Title: PC 17:1_18:2

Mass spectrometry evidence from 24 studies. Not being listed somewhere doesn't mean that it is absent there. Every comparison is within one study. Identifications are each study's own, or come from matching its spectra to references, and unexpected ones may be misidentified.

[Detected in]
• liver (Mus musculus) [5 studies]
• blood plasma (Mus musculus) [3 studies]
• ear skin (Mus musculus) [2 studies]
• heart (Mus musculus) [2 studies]
• basal ganglia (Mus musculus) [2 studies]
• cerebellum (Mus musculus) [2 studies]
• cerebral cortex (Mus musculus) [2 studies]
• hippocampus (Mus musculus) [2 studies]
• hypothalamus (Mus musculus) [2 studies]
• medulla (Mus musculus) [2 studies]
• midbrain (Mus musculus) [2 studies]
• olfactory bulb (Mus musculus) [2 studies]
• pons (Mus musculus) [2 studies]
• thalamus (Mus musculus) [2 studies]
• shoot (Arabidopsis thaliana) [1 study]
• skeletal muscle (Danio rerio) [1 study]
• tongue (Homo sapiens) [1 study]
• dedifferentiated liposarcoma cells (Homo sapiens) [1 study]
• subcutaneous adipose tissue (Homo sapiens) [1 study]
• visceral adipose tissue (Homo sapiens) [1 study]
• A375 cells (Homo sapiens) [1 study]
• blood plasma (Homo sapiens) [1 study]
• U2OS cells (Homo sapiens) [1 study]
• MIA PaCa-2 cells (Homo sapiens) [1 study]
• Hep3B cells (Homo sapiens) [1 study]
• HT-1080 cells (Homo sapiens) [1 study]
• adrenal gland (Mus musculus) [1 study]
• brown adipose tissue (Mus musculus) [1 study]
• kidney (Mus musculus) [1 study]
• skeletal muscle (Mus musculus) [1 study]
• small intestine (Mus musculus) [1 study]
• heart ventricle (Mus musculus) [1 study]
• liver tumor (Mus musculus) [1 study]
• CD8+ T cells (Mus musculus) [1 study]

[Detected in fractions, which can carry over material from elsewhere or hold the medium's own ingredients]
• kidney cortex, mitochondria (Rattus norvegicus) [1 study]

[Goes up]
• vemurafenib-resistant vs parental, in human A375 melanoma cells: 2.2x (n=4)
• Fads2 knockout vs wild type, in skeletal muscle of 8-10 week old male C57BL/6J mice: 1.7x (n=3)

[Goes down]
• alkylglycerol diet vs standard chow, in dilated cardiomyopathy, in blood plasma of 26-week-old female mice: 1.8x (n=7)
• alkylglycerol diet vs standard chow, in non-transgenic mice, in blood plasma of 26-week-old female mice: 2.2x (n=11)
• alkylglycerol diet vs standard chow, in dilated cardiomyopathy, in blood plasma of 26-week-old male mice: 1.5x (n=8)
• G6pd knockout vs G6pd control, in activated splenic naive CD8+ T cells from male C57BL/6J mice, cultured with anti-CD3, anti-CD28 and IL-2 for 24 h: 1.5x (n=3)
• oleic acid (24 h) vs basal medium, in wild-type PNPLA3 cells, in human Hep3B cells expressing wild-type PNPLA3: 1.9x (n=12)
• oleic acid (24 h) vs basal medium, in PNPLA3(I148M) cells, in human Hep3B cells expressing PNPLA3(I148M): 1.9x (n=12)